## A0A0K8R8U3 DUF3456 domain-containing protein, Ixodes ricinus

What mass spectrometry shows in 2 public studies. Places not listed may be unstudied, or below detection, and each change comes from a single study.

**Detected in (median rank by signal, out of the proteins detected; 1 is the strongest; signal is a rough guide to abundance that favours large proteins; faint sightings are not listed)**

midgut | rank 710 of 1100 (1 study)

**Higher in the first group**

two days of feeding vs unfed [midgut of Ixodes ricinus nymphs]: quantified only in 2 days fed (n=3)
1 day of feeding vs unfed [midgut of adult female Ixodes ricinus ticks]: 1.8-fold (n=3)
3 days of feeding vs unfed [midgut of adult female Ixodes ricinus ticks]: 2.1-fold (n=3)
5 days of feeding vs unfed [midgut of adult female Ixodes ricinus ticks]: 3.3-fold (n=3)
4 days after detachment vs unfed [midgut of adult female Ixodes ricinus ticks]: 2.1-fold (n=3); this study has 2 more such comparisons